# Stearoyl ethanolamide

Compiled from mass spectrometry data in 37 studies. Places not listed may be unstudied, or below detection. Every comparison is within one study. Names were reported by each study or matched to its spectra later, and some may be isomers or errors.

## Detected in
  blood plasma (Homo sapiens); 8 studies
  feces (Homo sapiens); 4 studies
  blood serum (Mus musculus); 4 studies
  cecal contents (Mus musculus); 3 studies
  skeletal muscle (Bos taurus); 2 studies
  blood plasma (Mus musculus); 2 studies
  colon contents (Mus musculus); 2 studies
  right ventricle (Rattus norvegicus); 2 studies
  MDCK cells (Canis lupus familiaris); 1 study
  liver (Homo sapiens); 1 study
  fallopian tube epithelial cells (Homo sapiens); 1 study
  ovarian cancer cells (Homo sapiens); 1 study
  blood plasma (Mirounga angustirostris); 1 study
  cecal contents (Mus musculus with Clostridioides difficile); 1 study
  lung (Mus musculus); 1 study
  small intestine contents (Mus musculus); 1 study
  blood plasma (Mus musculus with Plasmodium chabaudi); 1 study
  cecum (Mus musculus with Escherichia coli); 1 study
  cecum (Mus musculus); 1 study
  cultured kidney cells (Mus musculus); 1 study
  heart (Mus musculus); 1 study
  stomach contents (Mus musculus); 1 study
  proximal small intestine contents (Mus musculus); 1 study
  mid small intestine contents (Mus musculus); 1 study
  distal small intestine contents (Mus musculus); 1 study
  gastrocnemius muscle (Mus musculus); 1 study
  fruit (Phoenix dactylifera); 1 study
  hippocampus (Rattus norvegicus); 1 study
  feces (microbial community with Homo sapiens); 1 study

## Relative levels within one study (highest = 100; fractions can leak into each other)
  Mus musculus: medulla 100, thalamus 85, pons 82, cerebellum 62, down to basal ganglia 1

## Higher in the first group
  high-fat diet vs normal diet — serum of 6-week-old female CB-17 SCID mice — 1.6× (n=5)
  30 h after C. difficile challenge vs before challenge — cecal content of cefoperazone-treated adult C57BL/6 mice — 1.8× (n=7)
  Ift88 knockout vs Ift88 rescue — mouse Ift88-null kidney cells — 1.7× (n=6)

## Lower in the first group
  amoxicillin vs vehicle — luminal contents of the cecum of C57BL/6 mice — 2.1× (n=6)
  amoxicillin vs vehicle — luminal contents of the colon of C57BL/6 mice — 1.9× (n=5)